## Putative RNA-binding protein rbpA (BT_3840), Bacteroides thetaiotaomicron

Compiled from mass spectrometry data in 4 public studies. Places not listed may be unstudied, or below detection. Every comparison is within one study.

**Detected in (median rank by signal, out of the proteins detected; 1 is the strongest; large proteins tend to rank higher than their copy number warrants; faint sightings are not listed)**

cultured cells (Bacteroides thetaiotaomicron with Agathobacter rectalis) [rank 170 of 2000 (1 study)]
cultured cells [rank 200 of 1900 (4 studies, 8 to 690)]

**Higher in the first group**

rokA (glucokinase) deletion vs wild type [whole cells of Bacteroides thetaiotaomicron VPI-5482]: 4-fold (n=5)
rokA deletion in ppGpp0 background vs ppGpp0 alone [whole cells of Bacteroides thetaiotaomicron VPI-5482]: 2.4-fold (n=6)

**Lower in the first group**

egg-white protein vs glucose as sole carbon source [Bacteroides thetaiotaomicron VPI-5482 cultures in minimal medium]: 12-fold (n=3)
mucin vs glucose as sole carbon source [Bacteroides thetaiotaomicron VPI-5482 cultures in minimal medium]: 5.7-fold (n=3)
soy protein vs glucose as sole carbon source [Bacteroides thetaiotaomicron VPI-5482 cultures in minimal medium]: 10-fold (n=3)
egg-white protein vs yeast protein as sole carbon source [Bacteroides thetaiotaomicron VPI-5482 cultures in minimal medium]: 6.9-fold (n=4)
co-culture with Agathobacter rectalis vs mono-culture [Bacteroides thetaiotaomicron grown anaerobically in mGAM medium]: 1.6-fold (n=4)